# IDI1 (isopentenyl-diphosphate Delta-isomerase), Sus scrofa

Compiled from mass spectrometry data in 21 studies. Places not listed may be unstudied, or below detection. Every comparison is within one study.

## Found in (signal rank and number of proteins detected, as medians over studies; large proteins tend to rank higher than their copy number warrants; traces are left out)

* stomach fundus  #210 of 2400 (1 study)
* liver  #330 of 3700 (2 studies, 170 to 490)
* distal colon  #490 of 3200 (1 study)
* duodenum  #520 of 3500 (1 study)
* ileum  #660 of 3300 (1 study)
* pancreatic ductal organoids  #1100 of 8300 (1 study)
* skeletal muscle  #680 of 3000 (1 study)
* proximal colon  #800 of 3500 (1 study)
* stomach pylorus  #820 of 3000 (1 study)
* sperm  #640 of 1800 (1 study)
* lung  #1400 of 6100 (1 study)
* endometrium  #1300 of 5100 (1 study)
* anterior pituitary cells  #1500 of 6400 (1 study)
* cerebral cortex  #1300 of 4600 (1 study)
* pancreas  #1700 of 6500 (2 studies, 1100 to 2300)
* peripheral blood mononuclear cells  #1100 of 2800 (1 study)
* lung  #1200 of 2800 (2 studies, 460 to 1900)
* granulosa cells  #1300 of 3100 (1 study)
* breast  #1200 of 2200 (1 study)
* caudate nucleus  #1800 of 5100 (1 study)
* fermented sausage (Sus scrofa with Lactococcus lactis)  #1300 of 1900 (1 study)
* IPEC-J2 cells  #1400 of 2000 (1 study)
* artery  #1400 of 2100 (1 study)
* jejunum  #1900 of 3500 (1 study)
* longissimus dorsi muscle  #2500 of 5100 (1 study)

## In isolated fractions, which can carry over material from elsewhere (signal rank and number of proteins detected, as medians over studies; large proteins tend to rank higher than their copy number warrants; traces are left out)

* liver, cytosol  #72 of 1300 (1 study)
* liver, microsomes  #320 of 1800 (1 study)

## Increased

* longissimus dorsi muscle of large-body Lijiang pigs; 6 months vs 0 months old, large-body Lijiang pigs: 1.6× (n=3)